Proteins in the monosomal gradient fraction of freshly harvested Arabidopsis Col-0 seeds (rows 1–316 of 6339)

Dry, freshly harvested seeds of the low-dormancy Arabidopsis accession Columbia (Col-0) were ground, and the extracts were separated on a 10–45% sucrose gradient. The fractions holding single ribosomes (80S monosomes and free subunits) were pooled and their proteins identified by label-free mass spectrometry. Such gradient fractions also collect other complexes and particles of similar size, not only ribosomes.

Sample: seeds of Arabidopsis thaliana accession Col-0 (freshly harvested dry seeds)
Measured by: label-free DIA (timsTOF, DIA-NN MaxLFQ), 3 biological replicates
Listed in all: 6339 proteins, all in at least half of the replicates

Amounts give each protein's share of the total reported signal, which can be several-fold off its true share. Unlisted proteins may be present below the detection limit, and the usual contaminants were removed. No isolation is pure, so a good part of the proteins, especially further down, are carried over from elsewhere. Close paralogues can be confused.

symbol	protein	abundance (%)
RPL5A	Large ribosomal subunit protein uL18z	2.2
CRA1	12S seed storage protein CRA1	2.2
At5g40420	Oleosin 21.2 kDa	1.9
CRC	12S seed storage protein CRC	1.6
ARP1	Large ribosomal subunit protein uL3z	1.6
RPL12A/RPL12C/RPL12B	Large ribosomal subunit protein uL11z	1.5
RPL23AA/RPL23AB	Large ribosomal subunit protein uL23z	1.4
RPL22B	Large ribosomal subunit protein eL22z	1.4
RPL9B	Large ribosomal subunit protein uL6z/uL6y	1.3
HSD1	11-beta-hydroxysteroid dehydrogenase 1A	1.2
RPL11B/RPL11A	Large ribosomal subunit protein uL5y/uL5x/uL5w	1.2
RPL17B/RPL17A	Large ribosomal subunit protein uL22y	1.1
RPL27AC/RPL27AB	Large ribosomal subunit protein uL15x	1.1
ChlADR1	NADPH-dependent aldehyde reductase 1, chloroplastic	0.98
RPL7AA/RPL7AB	Large ribosomal subunit protein eL8z	0.96
LEA29	Late embryogenesis abundant protein 29	0.84
RPL13AB	Large ribosomal subunit protein uL13y	0.82
PAP85	Vicilin-like seed storage protein At3g22640	0.81
RPL18B/RPL18C	Large ribosomal subunit protein eL18y	0.8
RPP0A/RPP0C/RPP0B	Large ribosomal subunit protein uL10z	0.78
RPL6C/RPL6B/RPL6A	Large ribosomal subunit protein eL6x	0.77
CRB	12S seed storage protein CRB	0.76
RPL7C/RPL7B/RPL7D	Large ribosomal subunit protein uL30x	0.74
RPL13B	Large ribosomal subunit protein eL13z	0.72
At3g01570	Oleosin 5	0.68
RPL21A/RPL21E	Large ribosomal subunit protein eL21z/eL21y	0.67
CRD	12S seed storage protein CRD	0.67
RPL4D/RPL4A	Large ribosomal subunit protein uL4y	0.67
OL2	Oleosin 20.3 kDa	0.65
RPS11A	Small ribosomal subunit protein uS17z	0.64
RPL7B	Large ribosomal subunit protein uL30y	0.62
RPL15A/RPL15B	Large ribosomal subunit protein eL15z	0.62
RPL10B/RPL10A/RPL10C	Large ribosomal subunit protein uL16y	0.6
At4g25140	Oleosin 18.5 kDa	0.59
RPL35B/RPL35D/RPL35C/…	Large ribosomal subunit protein uL29y	0.59
RPSaA	Small ribosomal subunit protein uS2z	0.57
RPL30C	Large ribosomal subunit protein eL30x	0.52
RPS6A/RPS6B	Small ribosomal subunit protein eS6z	0.52
RPL38A	Large ribosomal subunit protein eL38z/eL38y	0.52
At2g28490	Vicilin-like seed storage protein At2g28490	0.5
RPL35C/RPL35A	Large ribosomal subunit protein uL29x	0.47
PXG1	Peroxygenase 1	0.47
RPL27C	Large ribosomal subunit protein eL27x	0.47
RPS9C/RPS9B	Small ribosomal subunit protein uS4y	0.45
RPS4D	Small ribosomal subunit protein eS4x	0.45
RPS13A/RPS13B	Small ribosomal subunit protein uS15z	0.44
RPL18AB	Large ribosomal subunit protein eL20y	0.43
RPL36A/RPL36B	Large ribosomal subunit protein eL36z	0.41
At4g36700	Vicilin-like seed storage protein At4g36700	0.41
RPL22C/RPL22B	Large ribosomal subunit protein eL22y	0.41
RPS16B	Small ribosomal subunit protein uS9y	0.39
A1/A3/A4/…	Elongation factor 1-alpha 1	0.38
RPL8A/RPL8C	Large ribosomal subunit protein uL2z	0.38
RPL19C/RPL19A	Large ribosomal subunit protein eL19y	0.38
LTA2	Dihydrolipoyllysine-residue acetyltransferase component 4 of pyruvate dehydrogenase complex, chloroplastic	0.38
RPL7AB	Large ribosomal subunit protein eL8y	0.36
RPL14B	Large ribosomal subunit protein eL14y	0.35
RPL6A	Large ribosomal subunit protein eL6z	0.35
RPL23A	Large ribosomal subunit protein uL14x/uL14z/uL14y	0.34
rbcL	Ribulose bisphosphate carboxylase large chain	0.34
MLP2	Major latex homologue type2	0.33
RPL28A	Large ribosomal subunit protein eL28z	0.32
RACK1A	Small ribosomal subunit protein RACK1z	0.32
APA1	Aspartic proteinase A1	0.31
GLB1	Nitrogen regulatory protein P-II homolog	0.31
TPP2	Tripeptidyl-peptidase 2	0.31
GAPC1/GAPC2	Glyceraldehyde-3-phosphate dehydrogenase GAPC1, cytosolic	0.31
RPL30B/RPL30C	Large ribosomal subunit protein eL30y	0.3
RPL36C	Large ribosomal subunit protein eL36x	0.3
RPS8A	Small ribosomal subunit protein eS8z	0.3
RPL32B	Large ribosomal subunit protein eL32y	0.3
RPL37AC	Large ribosomal subunit protein eL43y	0.29
ATTI7	Defensin-like protein 192	0.29
RPL34A/RPL34B/RPL34C	Large ribosomal subunit protein eL34z	0.28
RPL4A	Large ribosomal subunit protein uL4z	0.28
RPS25B/RPS25E	Small ribosomal subunit protein eS25y	0.28
RPL12C	Large ribosomal subunit protein bL12cx	0.28
RPL10AB	Large ribosomal subunit protein uL1y	0.28
PER12	Peroxidase 12	0.28
RPS18A	Small ribosomal subunit protein uS13z/uS13y/uS13x	0.26
RPP3B	Large ribosomal subunit protein P3y	0.26
RPS20A/RPS20B	Small ribosomal subunit protein uS10z/uS10x	0.26
RPL24B	Large ribosomal subunit protein eL24y	0.26
MLP1	At1g14950/F10B6_18	0.26
T22H22.25	Glycoprotein membrane GPI-anchored	0.25
RPS2C/RPS2D	Small ribosomal subunit protein uS5x	0.25
RPL26A	Large ribosomal subunit protein uL24z	0.25
AT2S4	2S seed storage protein 4	0.25
RPS19A	Small ribosomal subunit protein eS19z	0.23
RPS9B	Small ribosomal subunit protein uS4z	0.23
NSP2	Thiohydroximate-O-sulfate sulfur/sulfate-lyase (nitrile-forming) NSP2	0.23
HSD5	11-beta-hydroxysteroid dehydrogenase-like 5	0.23
At3g17520	Late embryogenesis abundant protein (LEA) family protein	0.23
AT2S2/AT2S3	2S seed storage protein 2	0.22
RPS3C/RPS3B/RPS3A	Small ribosomal subunit protein uS3x	0.22
RPP0B	Large ribosomal subunit protein uL10y	0.22
At1g07660	Histone H4	0.22
RPS28C	Small ribosomal subunit protein eS28x	0.22
LEA46	Late embryogenesis abundant protein 46	0.21
OBAP2A	Oil body-associated protein 2A	0.21
VSR3/VSR4	Vacuolar-sorting receptor 3	0.2
MOJ9.20	Eukaryotic aspartyl protease family protein	0.2
PER1	1-Cys peroxiredoxin PER1	0.2
AT2S3	2S seed storage protein 3	0.2
BGLU19	Beta-glucosidase 19	0.2
RPL18C	Large ribosomal subunit protein eL18x	0.2
VSR1	Vacuolar-sorting receptor 1	0.19
MLP3	Major latex protein type3	0.19
RPS24A	Small ribosomal subunit protein eS24z	0.19
RPL28C	Large ribosomal subunit protein eL28y	0.18
PRXIIE	Peroxiredoxin-2E, chloroplastic	0.18
RPL10C	Large ribosomal subunit protein uL16x	0.17
At4g21020	Late embryogenesis abundant protein (LEA) family protein	0.17
LEA7	Late embryogenesis abundant protein 7	0.17
LEA25	Late embryogenesis abundant domain-containing protein / LEA domain-containing protein	0.17
APA2	Aspartic proteinase A2	0.17
HSP70-5	Heat shock 70 kDa protein 5	0.17
LTP2	Non-specific lipid-transfer protein 2	0.17
RPS5A	Small ribosomal subunit protein uS7z	0.17
RBG8	Glycine-rich RNA-binding protein 8	0.17
RPL8C	Large ribosomal subunit protein uL2x	0.16
RPL13AA	Large ribosomal subunit protein uL13z	0.16
At1g56190/PGK1	Phosphoglycerate kinase 2, chloroplastic	0.16
OBAP1A	Oil body-associated protein 1A	0.16
RPS30A	Small ribosomal subunit protein eS30z/eS30y/eS30x	0.16
RPL10A	Large ribosomal subunit protein uL16z	0.16
EM6	Em-like protein GEA6	0.16
TCTP1	Translationally-controlled tumor protein 1	0.16
PDIL1-1	Protein disulfide isomerase-like 1-1	0.15
KAS1	3-oxoacyl-[acyl-carrier-protein] synthase I, chloroplastic	0.15
At3g05260	Glucose and ribitol dehydrogenase homolog 2	0.15
RPS27A/RPS27B	Small ribosomal subunit protein eS27z	0.15
RPL13AD	Large ribosomal subunit protein uL13w	0.15
RPS17A/RPS17D/RPS17B	Small ribosomal subunit protein eS17z	0.15
EM1	Em-like protein GEA1	0.15
At1g04560	AWPM-19-like family protein	0.14
RPS10C/RPS10A	Small ribosomal subunit protein eS10x	0.14
RPL31A/RPL31B	Large ribosomal subunit protein eL31z	0.14
RPL37B/RPL37C	Large ribosomal subunit protein eL37y	0.14
RPL11	Large ribosomal subunit protein uL11c	0.14
RPL5	Large ribosomal subunit protein uL5c	0.14
At5g01300	PEBP (Phosphatidylethanolamine-binding protein) family protein	0.14
GLX1	Lactoylglutathione lyase GLX1	0.14
RPS19C/RPS19B/RPS19A	Small ribosomal subunit protein eS19x	0.14
RPS7A	Small ribosomal subunit protein eS7z	0.14
RPS27AB/RPS27AC/UBQ9	Ubiquitin-ribosomal protein eS31y fusion protein	0.13
At5g01670	NAD(P)-linked oxidoreductase superfamily protein	0.13
F26G5_50	At3g44100	0.13
At2g18540	Vicilin-like seed storage protein At2g18540	0.13
ATS3	Embryo-specific protein ATS3	0.13
RPL17A	Large ribosomal subunit protein uL22z	0.13
TIP3-2/TIP3-1	Probable aquaporin TIP3-2	0.13
APA3	Aspartic proteinase A3	0.13
RPS5B/RPS5A	Small ribosomal subunit protein uS7y	0.13
PRXIIB	Peroxiredoxin-2B	0.13
RPL35A	Large ribosomal subunit protein uL29z	0.13
OL3	Oleosin 14.9 kDa	0.13
EIF6-2	Eukaryotic translation initiation factor 6-2	0.12
EMB3003	Dihydrolipoyllysine-residue acetyltransferase component 5 of pyruvate dehydrogenase complex, chloroplastic	0.12
EIF4A1/TIF4A-2/TIF4A-3	Eukaryotic initiation factor 4A-1	0.12
OEP162	Outer envelope pore protein 16-2, chloroplastic	0.12
BIP2/BIP1	Heat shock 70 kDa protein BIP2	0.12
At5g44310	Late embryogenesis abundant protein (LEA) family protein	0.12
RPS11B/RPS11A/RPS11C	Small ribosomal subunit protein uS17y	0.12
UGP1/UGP2	UTP--glucose-1-phosphate uridylyltransferase 1	0.12
RPS6B	Small ribosomal subunit protein eS6y	0.12
RPS28A	Small ribosomal subunit protein eS28z/eS28y	0.12
At5g22880/At1g07790/At2g28720/…	Histone H2B.10	0.11
TUBB1/TUBB4/TUBB5/…	Tubulin beta-1 chain	0.11
RPL14A	Large ribosomal subunit protein eL14z	0.11
RPL35D	Large ribosomal subunit protein uL29w	0.11
RPL13D	Large ribosomal subunit protein eL13x	0.11
LPD2	Dihydrolipoyl dehydrogenase 2, chloroplastic	0.11
At1g65090	Nucleolin	0.11
XTH25	Probable xyloglucan endotransglucosylase/hydrolase protein 25	0.11
SSL9	Protein STRICTOSIDINE SYNTHASE-LIKE 9	0.11
HSP17.7	17.7 kDa class II heat shock protein	0.11
RPS14C/RPS14B/RPS14A	Small ribosomal subunit protein uS11x	0.1
LEA	Probable dehydrin LEA	0.1
JAL36	Jacalin-related lectin 36	0.1
At3g53040	Late embryogenesis abundant protein At3g53040	0.1
GAPA1/GAPA2	Glyceraldehyde-3-phosphate dehydrogenase GAPA1, chloroplastic	0.099
ADH1	Alcohol dehydrogenase class-P	0.099
ELF5A-3	Eukaryotic translation initiation factor 5A-3	0.098
MOD1	Enoyl-[acyl-carrier-protein] reductase [NADH], chloroplastic	0.097
RPL9	Large ribosomal subunit protein bL9c	0.097
RPL3A	Large ribosomal subunit protein uL3c	0.096
RPL4	Large ribosomal subunit protein uL4c	0.095
RPS16A	Small ribosomal subunit protein uS9z	0.093
At3g22845	Transmembrane emp24 domain-containing protein p24beta3	0.093
AIG2LA	AIG2-like protein A	0.093
CTIMC	Triosephosphate isomerase, cytosolic	0.091
RPL10AA	Large ribosomal subunit protein uL1z	0.091
GPX6	Probable phospholipid hydroperoxide glutathione peroxidase 6, mitochondrial	0.087
LPD1	Dihydrolipoyl dehydrogenase 1, chloroplastic	0.087
RPL27	Large ribosomal subunit protein bL27c	0.086
RPL34C	Large ribosomal subunit protein eL34x	0.086
RPL7D	Large ribosomal subunit protein uL30w	0.085
MLS	Malate synthase	0.085
TRX3	Thioredoxin H3	0.085
At3g15260	Probable protein phosphatase 2C 39	0.084
At1g24360	3-oxoacyl-[acyl-carrier-protein] reductase, chloroplastic	0.082
FBA8	Fructose-bisphosphate aldolase 8, cytosolic	0.082
ATTI2	Defensin-like protein 193	0.081
ENO2	Bifunctional enolase 2/transcriptional activator	0.08
MSD2	Superoxide dismutase [Mn] 2, mitochondrial	0.079
RPS3AB/RPS3AA	Small ribosomal subunit protein eS1y	0.077
DHAR1	Glutathione S-transferase DHAR1, mitochondrial	0.076
RPS24B	Small ribosomal subunit protein eS24y	0.076
RPP0C	Large ribosomal subunit protein uL10x	0.076
HVA22B	HVA22-like protein b	0.074
At5g08670/At5g08690	ATP synthase subunit beta-1, mitochondrial	0.074
PGK3	Phosphoglycerate kinase 3, cytosolic	0.073
NADP-ME1	NADP-dependent malic enzyme 1	0.073
RPS15AA/RPS15AD	Small ribosomal subunit protein uS8z/uS8w	0.073
FER2	Ferritin-2, chloroplastic	0.073
TMN1	Transmembrane 9 superfamily member 1	0.073
RPL24	Large ribosomal subunit protein uL24c	0.072
TMN2/TMN3	Transmembrane 9 superfamily member 2	0.072
RAB28	Late embryogenesis abundant protein 31	0.072
LTI65	Low-temperature-induced 65 kDa protein	0.071
RPS10B	Small ribosomal subunit protein eS10y	0.071
PAP6	Plastid-lipid-associated protein 6, chloroplastic	0.069
CNX1	Calnexin homolog 1	0.068
AT2S1	2S seed storage protein 1	0.067
SESA5	2S seed storage protein 5	0.066
TKL-1	Transketolase-1, chloroplastic	0.065
atpB	ATP synthase subunit beta, chloroplastic	0.065
RPS3B/RPS3A	Small ribosomal subunit protein uS3y	0.065
PDF1.1	Defensin-like protein 13	0.065
RABD2B/RABD2C	Ras-related protein RABD2b	0.064
VAMP727	Vesicle-associated membrane protein 727	0.064
PED1	3-ketoacyl-CoA thiolase 2, peroxisomal	0.063
SAHH1/SAHH2	Adenosylhomocysteinase 1	0.063
RPS23B	Small ribosomal subunit protein uS12y	0.063
RPL15	Large ribosomal subunit protein uL15c	0.063
RPS4B/RPS4A	Small ribosomal subunit protein eS4y	0.063
BGLU44	Beta-glucosidase 44	0.062
RPL9D	Large ribosomal subunit protein uL6x	0.062
RPS19B/RPS19A	Small ribosomal subunit protein eS19y	0.062
SCPL19	Serine carboxypeptidase-like 19	0.061
NDK1	Nucleoside diphosphate kinase 1	0.061
RPS14B	Small ribosomal subunit protein uS11y	0.06
PXG2	Peroxygenase 2	0.06
AAE3	Oxalate--CoA ligase	0.06
TRA2	Aldolase-type TIM barrel family protein	0.06
BAS1/At5g06290	2-Cys peroxiredoxin BAS1, chloroplastic	0.059
TIL	Temperature-induced lipocalin-1	0.059
RPP2B	Large ribosomal subunit protein P2y	0.059
At1g21900	Transmembrane emp24 domain-containing protein p24delta5	0.059
AGP31	Non-classical arabinogalactan protein 31	0.058
RPS3A	Small ribosomal subunit protein uS3z	0.058
TUBA6	Tubulin alpha-6 chain	0.058
RPL1	Large ribosomal subunit protein uL1c	0.058
XERO1	Dehydrin Xero 1	0.058
LTPG31	Non-specific lipid transfer protein GPI-anchored 31	0.057
LOS1	Elongation factor 2	0.057
GAPB	Glyceraldehyde-3-phosphate dehydrogenase GAPB, chloroplastic	0.057
HSP70-4	Heat shock 70 kDa protein 4	0.056
CAT3	Catalase-3	0.056
At1g42960	Inner membrane localized protein	0.056
MLP31	MLP-like protein 31	0.055
rpl20	Large ribosomal subunit protein bL20c	0.054
At3g19920	BTB/POZ domain protein	0.054
RPS10A	Small ribosomal subunit protein eS10z	0.053
RPL32A/RPL32B	Large ribosomal subunit protein eL32z	0.053
rpl2-A	Large ribosomal subunit protein uL2cz/uL2cy	0.053
PDH-E1 ALPHA	Pyruvate dehydrogenase E1 component subunit alpha-3, chloroplastic	0.052
RPL6	Large ribosomal subunit protein uL6c	0.052
NUDT3	Nudix hydrolase 3	0.052
GSTU20	Glutathione S-transferase U20	0.052
CYS6	Cysteine proteinase inhibitor 6	0.052
RBCS-1A	Ribulose bisphosphate carboxylase small subunit 1A, chloroplastic	0.052
LEA14	Probable desiccation-related protein LEA14	0.051
VHA-A	V-type proton ATPase catalytic subunit A	0.051
PGK1	Phosphoglycerate kinase 1, chloroplastic	0.051
CSP2	Cold shock protein 2	0.051
SBTI1.1	Subtilisin-like protease SBT1.1	0.05
At1g66430	Probable fructokinase-6, chloroplastic	0.05
GSTU19	Glutathione S-transferase U19	0.05
HSP90-1	Heat shock protein 90-1	0.05
RPL34B	Large ribosomal subunit protein eL34y	0.05
MUA22.2	Translocon-associated protein subunit beta	0.049
F15H11.2	At1g70770	0.049
PARP3	Protein ADP-ribosyltransferase PARP3	0.048
RPS13B	Small ribosomal subunit protein uS15y	0.048
PDIL2-1	Protein disulfide-isomerase like 2-1	0.048
ADF3	Actin-depolymerizing factor 3	0.048
RPS2A/RPS2B	Small ribosomal subunit protein uS5z	0.048
RTNLB1	Reticulon-like protein B1	0.047
PRXQ	Peroxiredoxin Q, chloroplastic	0.047
LTPG1	Non-specific lipid transfer protein GPI-anchored 1	0.047
RGP1	UDP-arabinopyranose mutase 1	0.047
ADH2	Alcohol dehydrogenase class-3	0.047
CYP19-1	Peptidyl-prolyl cis-trans isomerase CYP19-1	0.047
SYT1	Synaptotagmin-1	0.046
RPL13	Large ribosomal subunit protein uL13c	0.046
ALDH7B4	Aldehyde dehydrogenase family 7 member B4	0.046
RPS3AA	Small ribosomal subunit protein eS1z	0.046
RPL10AC	Large ribosomal subunit protein uL1x	0.046
At5g10160	3-hydroxyacyl-[acyl-carrier-protein] dehydratase	0.046
NIT2	Nitrilase 2	0.045
ACT7	Actin-7	0.045
MS1	5-methyltetrahydropteroyltriglutamate--homocysteine methyltransferase 1	0.045
T22K18.16	AT3g10020/T22K18_16	0.045
RPL18AC	Large ribosomal subunit protein eL20x	0.045
FBA4/FBA5/FBA8/…	Fructose-bisphosphate aldolase 4, cytosolic	0.044
ATPA	ATP synthase subunit alpha, mitochondrial	0.044
rpl14	Large ribosomal subunit protein uL14c	0.044
CDC48A/CDC48E/CDC48D	Cell division control protein 48 homolog A	0.044
CSY4	Citrate synthase 4, mitochondrial	0.044
XYLA	Xylose isomerase	0.044
BGLC1	Glycosyl hydrolase family protein	0.044
CYP18-3	Peptidyl-prolyl cis-trans isomerase CYP18-3	0.043
CRT1	Calreticulin-1	0.043
RPS12A	Small ribosomal subunit protein eS12z	0.043

Large-subunit ribosomal proteins make up much of the top of the list, as expected for fractions holding 60S subunits and monosomes. Cruciferins (12S storage proteins), vicilin-like storage proteins and oleosins from the seed's protein and oil bodies are also among the most abundant entries, so the fraction is far from pure ribosomes.